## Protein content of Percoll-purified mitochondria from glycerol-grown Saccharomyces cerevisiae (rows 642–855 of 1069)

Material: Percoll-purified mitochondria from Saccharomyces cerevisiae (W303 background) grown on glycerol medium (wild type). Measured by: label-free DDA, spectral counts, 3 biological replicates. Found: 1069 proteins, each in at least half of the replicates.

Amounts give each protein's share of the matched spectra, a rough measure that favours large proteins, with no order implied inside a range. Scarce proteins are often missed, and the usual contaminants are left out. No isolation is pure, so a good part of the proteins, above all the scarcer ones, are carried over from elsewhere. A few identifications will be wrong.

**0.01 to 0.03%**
AAT2 (Aspartate aminotransferase, cytoplasmic); ACS2 (Acetyl-coenzyme A synthetase 2); ADH2 (Alcohol dehydrogenase 2); AEP3 (ATPase expression protein 3); AIM22 (Putative lipoate-protein ligase A); AIM34 (Altered inheritance of mitochondria protein 34, mitochondrial); APN1 (Apurinic-apyrimidinic endonuclease 1); APP1 (Phosphatidate phosphatase APP1); ARC1 (tRNA-aminoacylation cofactor ARC1); ARG2 (Amino-acid acetyltransferase, mitochondrial).
ATP18 (ATP synthase subunit J, mitochondrial); ATP22 (Mitochondrial translation factor ATP22); BGL2 (Glucan 1,3-beta-glucosidase); BI2 (Cytochrome b mRNA maturase bI2); BOL1 (BolA-like protein 1); BOL3 (BolA-like protein 3); CAB5 (Dephospho-CoA kinase CAB5); CBP1 (Cytochrome B pre-mRNA-processing protein 1); CBS1 (Cytochrome b translational activator protein CBS1, mitochondrial); CBT1 (Cytochrome b termination protein 1).
CCA1 (CCA tRNA nucleotidyltransferase, mitochondrial); CCE1 (Cruciform cutting endonuclease 1, mitochondrial); CCS1 (Superoxide dismutase 1 copper chaperone); CDC9 (DNA ligase 1); CLD1 (Cardiolipin-specific deacylase 1, mitochondrial); CMC2 (COX assembly mitochondrial protein 2); COA3 (Cytochrome c oxidase assembly factor 3, mitochondrial); COA4 (Cytochrome oxidase assembly factor 4); COF1 (Cofilin); COX14 (Cytochrome c oxidase assembly protein COX14).
COX16 (Cytochrome c oxidase assembly protein COX16, mitochondrial); COX26 (Cytochrome c oxidase subunit 26, mitochondrial); COX5B (Cytochrome c oxidase subunit 5B, mitochondrial); COX8 (Cytochrome c oxidase subunit 8, mitochondrial); CRD1 (Cardiolipin synthase (CMP-forming)); CTR1 (Copper transport protein CTR1); CYC7 (Cytochrome c isoform 2); DED1 (ATP-dependent RNA helicase DED1); DPS1 (Aspartate--tRNA ligase, cytoplasmic); ECM19 (Protein ECM19).
EGD2 (Nascent polypeptide-associated complex subunit alpha); ERG1 (Squalene epoxidase ERG1); ERG26 (Sterol-4-alpha-carboxylate 3-dehydrogenase ERG26, decarboxylating); ERG27 (3-keto-steroid reductase ERG27); EXO5 (Exonuclease V, mitochondrial); FKS1 (1,3-beta-glucan synthase component FKS1); FLX1 (Mitochondrial FAD carrier protein FLX1); FMP23 (Protein FMP23, mitochondrial); FMP32 (Protein FMP32, mitochondrial); FMP33 (Mitochondrial membrane protein FMP33).
FPR1 (FK506-binding protein 1); FSH1 (Family of serine hydrolases 1); FUN14 (Protein FUN14); GAS1 (1,3-beta-glucanosyltransferase GAS1); GAS5 (1,3-beta-glucanosyltransferase GAS5); GDH2 (NAD-specific glutamate dehydrogenase); GEP5 (Genetic interactor of prohibitin 5, mitochondrial); GFA1 (Glutamine--fructose-6-phosphate aminotransferase [isomerizing]); GND1 (6-phosphogluconate dehydrogenase, decarboxylating 1); GPD1 (Glycerol-3-phosphate dehydrogenase [NAD(+)] 1).
GPP1 (Glycerol-1-phosphate phosphohydrolase 1); GSF2 (Glucose-signaling factor 2); GVP36 (Protein GVP36); HBN1 (Putative nitroreductase HBN1); HNT2 (Bis(5'-adenosyl)-triphosphatase); HSP12 (12 kDa heat shock protein); HTA1 (Histone H2A.1); HTB2 (Histone H2B.2); HXK1 (Hexokinase-1); HXK2 (Hexokinase-2).
HXT7 (High-affinity hexose transporter HXT7); HYR1 (Glutathione peroxidase-like peroxiredoxin HYR1); ICL1 (Isocitrate lyase); IMP1 (Mitochondrial inner membrane protease subunit 1); IMP2 (Mitochondrial inner membrane protease subunit 2); INA22 (Inner membrane assembly complex subunit 22); ISA2 (Iron-sulfur assembly protein 2); ISU1 (Iron sulfur cluster assembly protein 1, mitochondrial); LAM6 (Membrane-anchored lipid-binding protein LAM6); LCL3 (Probable endonuclease LCL3).
MBF1 (Multiprotein-bridging factor 1); MDH3 (Malate dehydrogenase, peroxisomal); MDJ2 (Mitochondrial DnaJ homolog 2); MDM12 (Mitochondrial distribution and morphology protein 12); MDM34 (Mitochondrial distribution and morphology protein 34); MDM35 (Mitochondrial distribution and morphology protein 35); MET17 (Homocysteine/cysteine synthase); MEU1 (S-methyl-5'-thioadenosine phosphorylase); MGR2 (Protein MGR2); MLS1 (Malate synthase 1).
MMM1 (Maintenance of mitochondrial morphology protein 1); MMR1 (Mitochondrial MYO2 receptor-related protein 1); MRH1 (Protein MRH1); MRM2 (rRNA methyltransferase 2, mitochondrial); MRPL39 (Large ribosomal subunit protein bL33m); MRPS12 (Small ribosomal subunit protein uS12m); MRS2 (Magnesium transporter MRS2, mitochondrial); MRS3 (Mitochondrial RNA-splicing protein MRS3); MRX7 (MIOREX complex component 7); MSC1 (Meiotic sister chromatid recombination protein 1).
MTC3 (Maintenance of telomere capping protein 3, mitochondrial); MTM1 (Mitochondrial carrier protein MTM1); NCE102 (Non-classical export protein 2); NEW1 ([NU+] prion formation protein 1); NNR1 (NAD(P)H-hydrate epimerase); OAR1 (3-oxoacyl-[acyl-carrier-protein] reductase); OYE2 (NADPH dehydrogenase 2); PAM17 (Presequence translocated-associated motor subunit PAM17, mitochondrial); PBI2 (Protease B inhibitor 2); PCD1 (Peroxisomal coenzyme A diphosphatase 1, peroxisomal).
PCK1 (Phosphoenolpyruvate carboxykinase (ATP)); PEP4 (Saccharopepsin); PET10 (Protein PET10); PET111 (Protein PET111, mitochondrial); PET122 (Protein PET122, mitochondrial); PET191 (Mitochondrial protein PET191); PFK1 (ATP-dependent 6-phosphofructokinase subunit alpha); PFK2 (ATP-dependent 6-phosphofructokinase subunit beta); PGS1 (CDP-diacylglycerol--glycerol-3-phosphate 3-phosphatidyltransferase); PHO86 (Inorganic phosphate transporter PHO86).
PHO88 (SRP-independent targeting protein 3); PSA1 (Mannose-1-phosphate guanyltransferase); PTH1 (Peptidyl-tRNA hydrolase); QCR6 (Cytochrome b-c1 complex subunit 6, mitochondrial); QCR9 (Cytochrome b-c1 complex subunit 9, mitochondrial); RAS2 (Ras-like protein 2); RFS1 (Protein RFS1); RHO1 (GTP-binding protein RHO1); RNQ1 ([PIN+] prion protein RNQ1); RPL11A (Large ribosomal subunit protein uL5A).
RPL15A (Large ribosomal subunit protein eL15A); RPL16A (Large ribosomal subunit protein uL13A); RPL17A (Large ribosomal subunit protein uL22A); RPL18B (Large ribosomal subunit protein eL18B); RPL25 (Large ribosomal subunit protein uL23); RPL26A (Large ribosomal subunit protein uL24A); RPL30 (Large ribosomal subunit protein eL30); RPL32 (Large ribosomal subunit protein eL32); RPL33A (Large ribosomal subunit protein eL33A); RPL35A (Large ribosomal subunit protein uL29A).
RPL9A (Large ribosomal subunit protein uL6A); RPS15 (Small ribosomal subunit protein uS19); RPS17B (Small ribosomal subunit protein eS17B); RPS19A (Small ribosomal subunit protein eS19A); RPS20 (Small ribosomal subunit protein uS10); RPS22A (Small ribosomal subunit protein uS8A); RPS25A (Small ribosomal subunit protein eS25A); RPS26A (Small ribosomal subunit protein eS26A); RPS27A (Small ribosomal subunit protein eS27A); RPS28A (Small ribosomal subunit protein eS28A).
RPS7A (Small ribosomal subunit protein eS7A); RPS7B (Small ribosomal subunit protein eS7B); RPS8A (Small ribosomal subunit protein eS8A); RPS9A (Small ribosomal subunit protein uS4A); RRG7 (Required for respiratory growth protein 7, mitochondrial); RRG9 (Required for respiratory growth protein 9, mitochondrial); RTN1 (Reticulon-like protein 1); SAH1 (Adenosylhomocysteinase); SCS2 (Vesicle-associated membrane protein-associated protein SCS2); SEC4 (Ras-related protein SEC4).
SEC53 (Phosphomannomutase); SEN2 (tRNA-splicing endonuclease subunit SEN2); SEN34 (tRNA-splicing endonuclease subunit SEN34); SEN54 (tRNA-splicing endonuclease subunit SEN54); SFH5 (Phosphatidylinositol transfer protein SFH5); SMM1 (tRNA-dihydrouridine(20) synthase [NAD(P)+]); SNL1 (HSP70 co-chaperone SNL1); SPF1 (Endoplasmic reticulum transmembrane helix translocase); SSO2 (Protein SSO2); STE24 (CAAX prenyl protease 1).
SUA5 (Threonylcarbamoyl-AMP synthase); TAL1 (Transaldolase); TCB3 (Tricalbin-3); TGL2 (Triacylglycerol lipase 2); TIM12 (Mitochondrial import inner membrane translocase subunit TIM12); TIM18 (Mitochondrial import inner membrane translocase subunit TIM18); TKL1 (Transketolase 1); TMA19 (Translationally-controlled tumor protein homolog); TPC1 (Mitochondrial thiamine pyrophosphate carrier 1); TPM1 (Tropomyosin-1).
TRR2 (Thioredoxin reductase 2, mitochondrial); TRX2 (Thioredoxin-2); TSC10 (3-ketodihydrosphingosine reductase TSC10); VPH1 (V-type proton ATPase subunit a, vacuolar isoform); VPS1 (Vacuolar protein sorting-associated protein 1); VTC4 (Vacuolar transporter chaperone complex subunit 4); WBP1 (Dolichyl-diphosphooligosaccharide--protein glycosyltransferase subunit WBP1); YDL157C (Uncharacterized protein YDL157C, mitochondrial); YDL183C (Uncharacterized protein YDL183C); YDR115W (Large ribosomal subunit protein bL34m).
YDR286C (Glutaredoxin-like protein YDR286C); YDR381C-A (Uncharacterized mitochondrial outer membrane protein YDR381C-A); YDR514C (Uncharacterized protein YDR514C); YEA6 (Mitochondrial nicotinamide adenine dinucleotide transporter 2); YFR035W-A (Uncharacterized protein YFR035W-A); YGL041W-A (Uncharacterized protein YGL041W-A, mitochondrial); YHL018W (Putative pterin-4-alpha-carbinolamine dehydratase); YIA6 (Mitochondrial nicotinamide adenine dinucleotide transporter 1); YIM1 (Protein YIM1); YJL133C-A (Uncharacterized protein YJL133C-A).
YKL162C (Protein arginine methyltransferase NDUFAF7 homolog, mitochondrial); YLR118C (Acyl-protein thioesterase 1); YLR283W (Uncharacterized protein YLR283W, mitochondrial); YMC2 (Carrier protein YMC2, mitochondrial); YMR130W (Uncharacterized protein YMR130W); YNL134C (Uncharacterized protein YNL134C); YNR034W-A (Uncharacterized protein YNR034W-A); YOP1 (Protein YOP1); YOR020W-A (Uncharacterized protein YOR020W-A); YOR289W (Uncharacterized protein YOR289W).
YPL107W (UPF0651 protein YPL107W, mitochondrial); YRO2 (Protein YRO2); YSA1 (ADP-ribose pyrophosphatase); ZTA1 (Probable quinone oxidoreductase).